N-Acetylleucine

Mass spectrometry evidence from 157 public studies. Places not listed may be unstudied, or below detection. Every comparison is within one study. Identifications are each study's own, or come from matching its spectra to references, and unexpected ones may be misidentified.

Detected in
• blood plasma (Homo sapiens) | 18 studies
• blood serum (Mus musculus) | 14 studies
• blood serum (Homo sapiens) | 13 studies
• blood plasma (Mus musculus) | 10 studies
• liver (Mus musculus) | 10 studies
• urine (Homo sapiens) | 8 studies
• feces (Homo sapiens) | 8 studies
• cecal contents (Mus musculus) | 6 studies
• feces (microbial community with Homo sapiens) | 4 studies
• skeletal muscle (Bos taurus) | 2 studies
• blood serum (Canis lupus familiaris) | 2 studies
• saliva (Homo sapiens) | 2 studies
• CD8 T cells (Mus musculus) | 2 studies
• lung (Mus musculus) | 2 studies
• feces (Mus musculus) | 2 studies
• urine (Mus musculus with Clostridium sporogenes) | 2 studies
• urine (Mus musculus) | 2 studies
• cecum (Mus musculus) | 2 studies
• heart (Mus musculus) | 2 studies
• colon contents (Mus musculus) | 2 studies
• hippocampus (Rattus norvegicus) | 2 studies
• right ventricle (Rattus norvegicus) | 2 studies
• blood plasma (Rattus norvegicus) | 2 studies
• eggs (Aedes albopictus) | 1 study
• edible part (Allium cepa) | 1 study
• uterine fluid (Bos taurus) | 1 study
• cultured cells (Candida albicans) | 1 study
• blood plasma (Canis lupus familiaris) | 1 study
• blood plasma (Capra hircus) | 1 study
• milk (Capra hircus) | 1 study
• edible part (Capsicum annuum) | 1 study
• embryo (Danio rerio) | 1 study
• brain (Danio rerio) | 1 study
• eye (Danio rerio) | 1 study
• fin (Danio rerio) | 1 study
• heart (Danio rerio) | 1 study
• intestine (Danio rerio) | 1 study
• liver (Danio rerio) | 1 study
• muscle (Danio rerio) | 1 study
• blood serum (Danio rerio) | 1 study
• head (Drosophila melanogaster) | 1 study
• cultured cells (Escherichia coli) | 1 study
• edible part (Fragaria x ananassa) | 1 study
• cultured cells (Fusobacterium nucleatum) | 1 study
• edible part (Glycine max) | 1 study
• pancreas (Homo sapiens) | 1 study
• AML cell lines (Homo sapiens) | 1 study
• keratinocytes (Homo sapiens) | 1 study
• melanoma cells (Homo sapiens) | 1 study
• sputum (Homo sapiens) | 1 study
• pancreatic cyst fluid (Homo sapiens) | 1 study
• fibroblasts (Homo sapiens) | 1 study
• pluripotent stem cells (Homo sapiens) | 1 study
• HT-29 cells (Homo sapiens) | 1 study
• cord blood plasma (Homo sapiens) | 1 study
• blood serum (Homo sapiens with Plasmodium falciparum) | 1 study
• liver (Homo sapiens) | 1 study
• HOG cells (Homo sapiens) | 1 study
• blood (Homo sapiens) | 1 study
• fallopian tube epithelial cells (Homo sapiens) | 1 study
• ovarian cancer cells (Homo sapiens) | 1 study
• esophagus (Homo sapiens) | 1 study
• cerebrospinal fluid (Homo sapiens) | 1 study
• A549 cells (Homo sapiens) | 1 study
• clear cell renal cell carcinoma (Homo sapiens) | 1 study
• kidney (Homo sapiens) | 1 study
• edible part (Lactuca sativa) | 1 study
• liver (Macaca fascicularis) | 1 study
• blood serum (Macaca fascicularis) | 1 study
• hepatic portal vein serum (Macaca fascicularis) | 1 study
• gut (Mus musculus) | 1 study
• NIH-3T3 cells (Mus musculus) | 1 study
• glioblastoma neurospheres (Mus musculus) | 1 study
• placenta (Mus musculus) | 1 study
• cecal contents (Mus musculus with Clostridioides difficile) | 1 study
• blood (Mus musculus) | 1 study
• cecal contents (Mus musculus with Anaerostipes sp.) | 1 study
• cecal contents (Mus musculus with Citrobacter portucalensis) | 1 study
• feces (Mus musculus with Anaerostipes sp.) | 1 study
• feces (Mus musculus with Citrobacter portucalensis) | 1 study
• blood serum (Mus musculus with Bacteroides thetaiotaomicron with Collinsella aerofaciens with Eubacterium rectale with Parabacteroides distasonis with Edwardsiella tarda) | 1 study
• blood serum (Mus musculus with Bacteroides thetaiotaomicron with Collinsella aerofaciens with Eubacterium rectale with Parabacteroides distasonis with Edwardsiella tarda with Clostridium sporogenes) | 1 study
• blood serum (Mus musculus with Bacteroides thetaiotaomicron) | 1 study
• blood serum (Mus musculus with Clostridium sporogenes) | 1 study
• blood serum (Mus musculus with Anaerostipes sp.) | 1 study
• blood serum (Mus musculus with Citrobacter portucalensis) | 1 study
• urine (Mus musculus with Bacteroides thetaiotaomicron with Collinsella aerofaciens with Eubacterium rectale with Parabacteroides distasonis with Edwardsiella tarda) | 1 study
• urine (Mus musculus with Bacteroides thetaiotaomicron with Collinsella aerofaciens with Eubacterium rectale with Parabacteroides distasonis with Edwardsiella tarda with Clostridium sporogenes) | 1 study
• urine (Mus musculus with Bacteroides thetaiotaomicron) | 1 study
• blood plasma (Mus musculus with Plasmodium chabaudi) | 1 study
• podocytes (Mus musculus) | 1 study
• skeletal muscle (tibialis anterior) (Mus musculus) | 1 study
• skeletal muscle (upper arm) (Mus musculus) | 1 study
• cecum (Mus musculus with Escherichia coli) | 1 study
• cecum (Mus musculus with microbial community) | 1 study
• Fh1fl/fl cells (Mus musculus) | 1 study
• Fh1-/- cells (Mus musculus) | 1 study
• hypothalamus neurons (Mus musculus) | 1 study
• kidney (Mus musculus) | 1 study
• spleen (Mus musculus) | 1 study
• cecal contents (Mus musculus with Eggerthella lenta) | 1 study
• large intestine contents (Mus musculus) | 1 study
• large intestine contents (Mus musculus with Eggerthella lenta) | 1 study
• small intestine contents (Mus musculus) | 1 study
• small intestine contents (Mus musculus with Eggerthella lenta) | 1 study
• colon mucosa (Mus musculus) | 1 study
• quadriceps muscle (Mus musculus) | 1 study
• stomach contents (Mus musculus) | 1 study
• proximal small intestine contents (Mus musculus) | 1 study
• mid small intestine contents (Mus musculus) | 1 study
• distal small intestine contents (Mus musculus) | 1 study
• cerebral cortex (Mus musculus) | 1 study
• lung tumor-derived cell lines (Mus musculus) | 1 study
• gastrocnemius muscle (Mus musculus) | 1 study
• 3T3-L1 cells (Mus musculus) | 1 study
• portal vein plasma (Mus musculus) | 1 study
• edible part (Ocimum basilicum) | 1 study
• edible part (Olea europaea) | 1 study
• leaf (Oryza sativa) | 1 study
• rumen fluid (Ovis aries) | 1 study
• edible part (Phaseolus vulgaris) | 1 study
• fruit (Phoenix dactylifera) | 1 study
• amniotic fluid (Rattus norvegicus) | 1 study
• cortex (Rattus norvegicus) | 1 study
• hypothalamus (Rattus norvegicus) | 1 study
• gastrocnemius muscle (Rattus norvegicus) | 1 study
• skeletal muscle (vastus lateralis) (Rattus norvegicus) | 1 study
• heart (Rattus norvegicus) | 1 study
• kidney (Rattus norvegicus) | 1 study
• adrenal gland (Rattus norvegicus) | 1 study
• colon (Rattus norvegicus) | 1 study
• spleen (Rattus norvegicus) | 1 study
• ovary (Rattus norvegicus) | 1 study
• lung (Rattus norvegicus) | 1 study
• small intestine (Rattus norvegicus) | 1 study
• liver (Rattus norvegicus) | 1 study
• brown adipose tissue (Rattus norvegicus) | 1 study
• white adipose tissue (Rattus norvegicus) | 1 study
• vena cava (Rattus norvegicus) | 1 study
• urine (Rattus norvegicus) | 1 study
• cerebral cortex (Rattus norvegicus) | 1 study
• adult female worms (Schistosoma mansoni) | 1 study
• edible part (Spinacia oleracea) | 1 study
• blood plasma (Tamiasciurus hudsonicus) | 1 study
• cultured cells (Veillonella parvula) | 1 study
• gut (microbial community with Mus musculus) | 1 study
• small intestine contents (microbial community with Mus musculus) | 1 study
• stromatolite mat (microbial community) | 1 study
• dental plaque (microbial community with Homo sapiens) | 1 study
• small intestine lumen (microbial community with Homo sapiens) | 1 study
• stool (microbial community with Homo sapiens) | 1 study

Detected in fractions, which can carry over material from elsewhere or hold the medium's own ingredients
• cultured cells, culture medium (Acutalibacter muris) | 1 study
• cultured cells, culture medium (Akkermansia muciniphila) | 1 study
• cultured cells, culture medium (Bacteroides caecimuris) | 1 study
• cultured cells, culture medium (Clostridium innocuum) | 1 study
• cultured cells, culture medium (Eggerthella lenta) | 1 study
• cultured cells, culture medium (Enterocloster clostridioformis) | 1 study
• cultured cells, culture medium (Enterococcus faecalis) | 1 study
• cultured cells, ethyl acetate extract of culture broth (Escherichia coli) | 1 study
• cultured cells, culture medium (Escherichia coli) | 1 study
• cultured cells, culture medium (Flavonifractor plautii) | 1 study
• BeWo cells, culture medium (Homo sapiens) | 1 study
• HT-29 cells, culture medium (Homo sapiens) | 1 study
• Caco-2 cells, culture medium (Homo sapiens) | 1 study
• culture medium (Homo sapiens) | 1 study
• HL-1 cells, culture medium (Mus musculus) | 1 study
• culture medium (Mus musculus) | 1 study
• cultured cells, culture medium (Veillonella parvula) | 1 study

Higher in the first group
• night (ZT17) vs day (ZT5) in db/db mice [EDTA blood plasma of 10-month-old male db/db mice]: 4.5-fold (n=3)
• STZ plus high-fat diet (STAM) vs control at 4 weeks of age [serum of male C57BL/6 STAM-model mice at 4 weeks of age]: 1.7-fold (n=5)
• STZ plus high-fat diet (STAM) vs control at 7 weeks of age [serum of male C57BL/6 STAM-model mice at 7 weeks of age]: 3.5-fold (n=5)
• STZ plus high-fat diet (STAM) vs control at 10 weeks of age [serum of male C57BL/6 STAM-model mice at 10 weeks of age]: 1.7-fold (n=5)
• streptomycin treatment vs untreated [cecal contents of adult C57BL/6 mice]: quantified only in Cecum streptomycin (n=4)
• simplified microbiota colonization vs germ-free [cecum content of 12-week-old mice]: 8.1-fold (n=8)
• SPF microbiota colonization vs germ-free [cecum content of 12-week-old mice]: 5.7-fold (n=7)
• amoxicillin vs vehicle [luminal contents of the cecum of C57BL/6 mice]: 2.8-fold (n=6)
• 129S6 vs C57BL/6J [cecal contents of male 129S6 mice fed a high-fat diet vs cecal contents of male C57BL/6J mice fed a high-fat diet]: 1.9-fold (n=6)
• 14SM colonization vs germ-free, both on fiber-free diet [cecal contents of BALB/c mice colonized with a 14-member synthetic human gut microbiota vs cecal contents of germ-free BALB/c mice]: 3.2-fold (n=4)
• 14SM colonization vs germ-free, both on fiber-rich diet [cecal contents of BALB/c mice colonized with a 14-member synthetic human gut microbiota vs cecal contents of germ-free BALB/c mice]: 3.2-fold (n=4)
• 12 days vs 0 days after inoculation [spent medium from axenic Phaeodactylum tricornutum cultures]: 29-fold (n=4)
• Clostridium innocuum culture vs uninoculated medium [culture supernatant of Clostridium innocuum grown anaerobically in modified BHI broth vs uninoculated modified BHI broth processed like culture supernatants]: 9.2-fold (n=4)
• Bacteroides caecimuris culture vs uninoculated medium [culture supernatant of Bacteroides caecimuris grown anaerobically in modified BHI broth vs uninoculated modified BHI broth processed like culture supernatants]: 10-fold (n=4)
• Enterococcus faecalis culture vs uninoculated medium [culture supernatant of Enterococcus faecalis grown anaerobically in modified BHI broth vs uninoculated modified BHI broth processed like culture supernatants]: 4.6-fold (n=4)
• Acutalibacter muris culture vs uninoculated medium [culture supernatant of Acutalibacter muris grown anaerobically in modified BHI broth vs uninoculated modified BHI broth processed like culture supernatants]: 5.1-fold (n=4); this study has 3 more such comparisons
• 10 mM acetate vs 0 mM acetate in DSM 2243 cultures at 50 h [culture supernatant of Eggerthella lenta in defined EDM1 medium]: 5-fold (n=3)
• 10 mM acetate vs 0 mM acetate in AB8n2 cultures at 50 h [culture supernatant of Eggerthella lenta in defined EDM1 medium]: 6.8-fold (n=3)
• 10 mM acetate vs 0 mM acetate in Valencia cultures at 50 h [culture supernatant of Eggerthella lenta in defined EDM1 medium]: 5.3-fold (n=3)
• 48 h vs 6 h of growth in CHG medium [anaerobic liquid cultures of Fusobacterium nucleatum (cells and medium)]: 5.8-fold (n=3)
• 48 h vs 6 h of growth in Gifu medium [anaerobic liquid cultures of Fusobacterium nucleatum (cells and medium)]: 2.5-fold (n=3)
• 48 h vs 6 h of growth in Mega medium [anaerobic liquid cultures of Fusobacterium nucleatum (cells and medium)]: 7.2-fold (n=3)
• age 24 months vs birth [feces of infants and young children]: 2.2-fold (n=40)
• Crohn disease vs healthy controls [feces of adult humans]: 2.1-fold (n=16)
• Crohn's disease vs healthy controls [human feces]: 1.9-fold (n=27)
• Altered Schaedler flora colonization vs germ-free [feces of adult male C57BL/6 mice]: 1.5-fold (n=6)
• specific pathogen free microbiota vs germ-free [feces of adult male C57BL/6 mice]: 2.4-fold (n=6)
• prenatal rapamycin vs vehicle in Tsc1 knockout [kidneys of newborn (P0) mice]: 2.4-fold (n=5)
• intermittent fasting vs ad libitum feeding, in wild-type mice [liver of adult mice]: 1.7-fold (n=4)
• Pgc1-alpha overexpression vs Tug1 knockdown alone [differentiated mouse podocyte cell line cells]: 2.2-fold (n=3)
• five-member bacterial community vs germ-free [urine of adult male Swiss Webster mice]: 2.4-fold (n=3)

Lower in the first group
• Idh3b siRNA vs control siRNA, day 7 of differentiation [mouse 3T3-L1 cells]: 1.7-fold (n=3)
• high-dose glucagon infusion 71 h vs before infusion [blood plasma of healthy adults with overweight or obesity]: 1.7-fold (n=10)
• SPF microbiota colonization vs germ-free [serum of 12-week-old mice]: 2.1-fold (n=6)
• antimicrobials vs untreated control [serum of adult zebrafish]: 3.1-fold (n=8)
• 24 h after C. difficile challenge vs before challenge [cecal content of cefoperazone-treated adult C57BL/6 mice]: 5.2-fold (n=7)
• 30 h after C. difficile challenge vs before challenge [cecal content of cefoperazone-treated adult C57BL/6 mice]: 6.3-fold (n=7)
• amoxicillin vs vehicle [luminal contents of the distal small intestine of C57BL/6 mice]: 1.8-fold (n=6)
• MuRF1 shRNA vs scrambled shRNA, no stretch [culture medium of HL-1 atrial cardiomyocyte cells transduced with MuRF1 shRNA adenovirus vs culture medium of HL-1 atrial cardiomyocyte cells transduced with scrambled shRNA adenovirus]: quantified only in Scramble no stretch (n=6)
• nephron progenitor Tsc1 knockout vs wild type, both vehicle [kidneys of newborn (P0) mice]: 2.4-fold (n=7)
• high-fat diet vs normal chow diet [liver of adult male and female C57BL/6J mice]: 1.9-fold (n=39)
• high-fat diet with 1.5% BHA vs high-fat diet alone [liver of adult male and female C57BL/6J mice]: 2.2-fold (n=14)
• SC144 vs vehicle, both in monocrotaline rats [right ventricular free wall of adult male rats]: 1.5-fold (n=10)
• streptomycin treatment vs untreated [lower small intestine contents of adult C57BL/6 mice]: 1.9-fold (n=4)
• SPF microbiota colonization vs germ-free [spleen of 12-week-old mice]: 1.6-fold (n=7)